COX6C, Cytochrome c oxidase subunit 6C, Macaca fascicularis

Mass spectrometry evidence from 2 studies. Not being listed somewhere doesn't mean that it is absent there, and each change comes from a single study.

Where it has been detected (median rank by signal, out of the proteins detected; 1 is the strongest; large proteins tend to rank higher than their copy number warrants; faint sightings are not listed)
  cerebral cortex [no. 450 of 5300 (1 study)]
  spinal cord [no. 530 of 5200 (1 study)]

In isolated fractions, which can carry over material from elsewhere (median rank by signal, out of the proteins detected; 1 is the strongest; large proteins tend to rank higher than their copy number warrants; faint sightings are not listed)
  cerebral cortex, synaptosomes [no. 81 of 7900 (1 study)]